Proteins in extracellular vesicles isolated from human blood plasma of lean and obese adults

Extracellular vesicles were isolated by serial ultracentrifugation from platelet-free plasma of obese adults without other comorbidities and of matched lean controls. The proteins were identified by label-free LC-MS/MS. Vesicles from plasma are small membrane-bound particles released by many cell types, including platelets, red cells and endothelium, and are studied as possible disease biomarkers.

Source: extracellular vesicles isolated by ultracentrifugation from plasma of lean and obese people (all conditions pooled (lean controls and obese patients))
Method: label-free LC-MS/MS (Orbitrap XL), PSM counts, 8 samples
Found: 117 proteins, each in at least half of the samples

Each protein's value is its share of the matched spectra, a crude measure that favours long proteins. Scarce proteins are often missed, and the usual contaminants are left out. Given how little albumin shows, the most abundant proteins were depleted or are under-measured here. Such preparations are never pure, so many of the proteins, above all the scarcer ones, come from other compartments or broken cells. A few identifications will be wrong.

A2M (Alpha-2-macroglobulin): 12%, usual location: secreted; FGB (Fibrinogen beta chain): 8.4%, usual location: secreted; FN1 (Fibronectin): 8.1%, usual location: secreted and extracellular space; FGA (Fibrinogen alpha chain): 5.4%, usual location: secreted; FGG (Fibrinogen gamma chain): 5.1%, usual location: secreted; C3 (Complement C3): 4.6%, usual location: secreted and cell surface; ALB (Albumin): 3.6%, usual location: secreted; IGHM (Immunoglobulin heavy constant mu): 3.6%, usual location: secreted and cell membrane; VWF (von Willebrand factor): 3.1%, usual location: secreted and extracellular space; IGHG1 (Immunoglobulin heavy constant gamma 1): 2.6%, usual location: secreted and cell membrane; APOB (Apolipoprotein B-100): 2.5%, usual location: cytoplasm and secreted; C4A (Complement C4-A): 2.4%, usual location: secreted and synapse; C4B (Complement C4-B): 2.4%, usual location: secreted and synapse; IGKC (Immunoglobulin kappa constant): 2.4%, usual location: secreted and cell membrane; PZP (Pregnancy zone protein): 1.6%, usual location: secreted; TF (Serotransferrin): 1.5%, usual location: secreted; C4BPA (C4b-binding protein alpha chain): 1.5%, usual location: secreted; IGHG2 (Immunoglobulin heavy constant gamma 2): 1.5%, usual location: secreted and cell membrane; IGLC2 (Immunoglobulin lambda constant 2): 1.4%, usual location: secreted and cell membrane; IGHG3 (Immunoglobulin heavy constant gamma 3): 1.4%, usual location: secreted and cell membrane; HP (Haptoglobin): 1.2%, usual location: secreted; IGLL5 (Immunoglobulin lambda-like polypeptide 5): 1.2%, usual location: secreted; PLG (Plasminogen): 1.1%, usual location: secreted; APOA1 (Apolipoprotein A-I): 1.1%, usual location: secreted; IGHA1 (Immunoglobulin heavy constant alpha 1): 1.1%, usual location: secreted and cell membrane.
HPR (Haptoglobin-related protein): 1%, usual location: secreted; IGLC7 (Immunoglobulin lambda constant 7): 1%, usual location: secreted and cell membrane; IGHG4 (Immunoglobulin heavy constant gamma 4): 0.89%, usual location: secreted and cell membrane; CP (Ceruloplasmin): 0.77%, usual location: secreted; CD5L (CD5 antigen-like): 0.7%, usual location: secreted and cytoplasm; CFH (Complement factor H): 0.66%, usual location: secreted; HRG (Histidine-rich glycoprotein): 0.64%, usual location: secreted; C5 (Complement C5): 0.59%, usual location: secreted and target cell membrane; LGALS3BP (Galectin-3-binding protein): 0.51%, usual location: secreted and extracellular space; KNG1 (Kininogen-1): 0.47%, usual location: secreted and extracellular space; C1S (Complement C1s subcomponent): 0.43%, usual location: secreted and cell surface; C1R (Complement C1r subcomponent): 0.39%, usual location: secreted and cell surface; ITIH4 (Inter-alpha-trypsin inhibitor heavy chain H4): 0.38%, usual location: secreted; JCHAIN (Immunoglobulin J chain): 0.37%, usual location: secreted; LPA (Apolipoprotein(a)): 0.37%; HBB (Hemoglobin subunit beta): 0.37%; IGHA2 (Immunoglobulin heavy constant alpha 2): 0.32%, usual location: secreted and cell membrane; C1QC (Complement C1q subcomponent subunit C): 0.31%, usual location: secreted and cell surface; KLKB1 (Plasma kallikrein): 0.29%, usual location: secreted; ECM1 (Extracellular matrix protein 1): 0.29%, usual location: secreted and extracellular space; CLU (Clusterin): 0.29%, usual location: secreted and cytoplasm; ACTB (Actin, cytoplasmic 1): 0.28%, usual location: cytoplasm and cytoskeleton; ITIH2 (Inter-alpha-trypsin inhibitor heavy chain H2): 0.27%, usual location: secreted; FCGBP (IgGFc-binding protein): 0.26%, usual location: secreted; APOE (Apolipoprotein E): 0.26%, usual location: secreted and extracellular space.
C1QB (Complement C1q subcomponent subunit B): 0.24%, usual location: secreted and cell surface; PROS1 (Vitamin K-dependent protein S): 0.23%, usual location: secreted; SERPINA1 (Alpha-1-antitrypsin): 0.22%, usual location: secreted and endoplasmic reticulum; APOL1 (Apolipoprotein L1): 0.22%, usual location: secreted; FCN3 (Ficolin-3): 0.21%, usual location: secreted; C4BPB (C4b-binding protein beta chain): 0.2%, usual location: secreted; ACTG2 (Actin, gamma-enteric smooth muscle): 0.2%, usual location: cytoplasm and cytoskeleton; APOA4 (Apolipoprotein A-IV): 0.19%, usual location: secreted; APOC3 (Apolipoprotein C-III): 0.18%, usual location: secreted; HBA1 (Hemoglobin subunit alpha): 0.18%; IGHV3-9 (Immunoglobulin heavy variable 3-9): 0.17%, usual location: secreted and cell membrane; IGHV5-10-1 (Immunoglobulin heavy variable 5-10-1): 0.17%, usual location: secreted and cell membrane; IGHV5-51 (Immunoglobulin heavy variable 5-51): 0.16%, usual location: secreted and cell membrane; IGHV3-7 (Immunoglobulin heavy variable 3-7): 0.16%, usual location: secreted and cell membrane; APCS (Serum amyloid P-component): 0.16%, usual location: secreted; APOA2 (Apolipoprotein A-II): 0.15%, usual location: secreted; IGKV4-1 (Immunoglobulin kappa variable 4-1): 0.15%, usual location: secreted and cell membrane; IGHV3-74 (Immunoglobulin heavy variable 3-74): 0.14%, usual location: secreted and cell membrane; IGHV6-1 (Immunoglobulin heavy variable 6-1): 0.13%, found in 7 of 8, usual location: secreted and cell membrane; F2 (Prothrombin): 0.13%, found in 7 of 8, usual location: secreted and extracellular space; IGKV3-20 (Immunoglobulin kappa variable 3-20): 0.12%, usual location: secreted and cell membrane; IGHV3-30-5 (Immunoglobulin heavy variable 3-30-5): 0.12%, usual location: secreted and cell membrane; IGLV3-10 (Immunoglobulin lambda variable 3-10): 0.12%, usual location: secreted and cell membrane; F13A1 (Coagulation factor XIII A chain): 0.11%, found in 7 of 8, usual location: cytoplasm and secreted; IGHV1-46 (Immunoglobulin heavy variable 1-46): 0.1%, usual location: secreted and cell membrane.
IGHV3-72 (Immunoglobulin heavy variable 3-72): 0.1%, found in 7 of 8, usual location: secreted and cell membrane; F13B (Coagulation factor XIII B chain): 0.1%, usual location: secreted; ITIH1 (Inter-alpha-trypsin inhibitor heavy chain H1): 0.1%, usual location: secreted; IGLV2-8 (Immunoglobulin lambda variable 2-8): 0.1%, usual location: secreted and cell membrane; IGKV3D-20 (Immunoglobulin kappa variable 3D-20): 0.1%, found in 7 of 8, usual location: secreted and cell membrane; C1QA (Complement C1q subcomponent subunit A): 0.1%, usual location: secreted and cell surface; FCN2 (Ficolin-2): 0.096%, found in 6 of 8, usual location: secreted; IGLV2-11 (Immunoglobulin lambda variable 2-11): 0.092%, usual location: secreted and cell membrane; VTN (Vitronectin): 0.088%, usual location: secreted and extracellular space; F11 (Coagulation factor XI): 0.087%, found in 7 of 8, usual location: secreted; IGLV3-27 (Immunoglobulin lambda variable 3-27): 0.085%, found in 7 of 8, usual location: secreted and cell membrane; IGLV3-9 (Immunoglobulin lambda variable 3-9): 0.085%, found in 7 of 8, usual location: secreted and cell membrane; APOC2 (Apolipoprotein C-II): 0.085%, found in 6 of 8, usual location: secreted; IGHV1-3 (Immunoglobulin heavy variable 1-3): 0.077%, usual location: secreted and cell membrane; IGHV4-59 (Immunoglobulin heavy variable 4-59): 0.076%, usual location: secreted and cell membrane; IGHV1-2 (Immunoglobulin heavy variable 1-2): 0.075%, usual location: secreted and cell membrane; IGLV1-47 (Immunoglobulin lambda variable 1-47): 0.068%, usual location: secreted and cell membrane; IGLV3-19 (Immunoglobulin lambda variable 3-19): 0.068%, usual location: secreted and cell membrane; CFB (Complement factor B): 0.068%, usual location: secreted and cell surface; TLN1 (Talin-1): 0.067%, found in 6 of 8, usual location: cell projection and ruffle membrane; IGHV3-49 (Immunoglobulin heavy variable 3-49): 0.064%, found in 6 of 8, usual location: secreted and cell membrane; ORM2 (Alpha-1-acid glycoprotein 2): 0.062%, usual location: secreted; IGHV1-69 (Immunoglobulin heavy variable 1-69): 0.059%, usual location: secreted and cell membrane; HPX (Hemopexin): 0.058%, found in 4 of 8, usual location: secreted; IGLV1-51 (Immunoglobulin lambda variable 1-51): 0.056%, usual location: secreted and cell membrane.
IGLV8-61 (Immunoglobulin lambda variable 8-61): 0.055%, found in 7 of 8, usual location: secreted and cell membrane; IGHV1-18 (Immunoglobulin heavy variable 1-18): 0.054%, usual location: secreted and cell membrane; PIGR (Polymeric immunoglobulin receptor): 0.048%, usual location: cell membrane and secreted; C8G (Complement component C8 gamma chain): 0.047%, usual location: secreted and target cell membrane; MASP1 (Mannan-binding lectin serine protease 1): 0.046%, found in 5 of 8, usual location: secreted; IGHV3-15 (Immunoglobulin heavy variable 3-15): 0.041%, found in 4 of 8, usual location: secreted and cell membrane; THBS1 (Thrombospondin-1): 0.041%, found in 5 of 8, usual location: secreted and cell surface; C8A (Complement component C8 alpha chain): 0.041%, found in 7 of 8, usual location: secreted and target cell membrane; RAP1B (Ras-related protein Rap-1b): 0.04%, found in 5 of 8, usual location: cell membrane and cytoplasm; IGHV2-70D (Immunoglobulin heavy variable 2-70D): 0.034%, found in 6 of 8, usual location: secreted and cell membrane; IGKV2D-29 (Immunoglobulin kappa variable 2D-29): 0.032%, found in 5 of 8, usual location: secreted and cell membrane; GSN (Gelsolin): 0.032%, found in 5 of 8, usual location: cytoplasm and cytoskeleton; C8B (Complement component C8 beta chain): 0.027%, found in 5 of 8, usual location: secreted and target cell membrane; IGKV3-15 (Immunoglobulin kappa variable 3-15): 0.027%, found in 5 of 8, usual location: secreted and cell membrane; IGLV2-18 (Immunoglobulin lambda variable 2-18): 0.025%, found in 4 of 8, usual location: secreted and cell membrane; YWHAZ (14-3-3 protein zeta/delta): 0.021%, found in 4 of 8, usual location: cytoplasm and melanosome; IGLV5-39 (Immunoglobulin lambda variable 5-39): 0.02%, found in 4 of 8, usual location: secreted and cell membrane.

The most frequently identified proteins are abundant circulating plasma proteins: alpha-2-macroglobulin, the three fibrinogen chains, fibronectin, complement C3 and C4, immunoglobulins, albumin and apolipoprotein B-100. This pattern is typical of ultracentrifuged plasma vesicle preparations, which co-isolate a corona of bound plasma proteins, lipoproteins and immune complexes. Much of this signal may therefore come from co-isolated material rather than from proteins carried inside vesicles. Values are each protein's share of all identified spectra, not absolute amounts.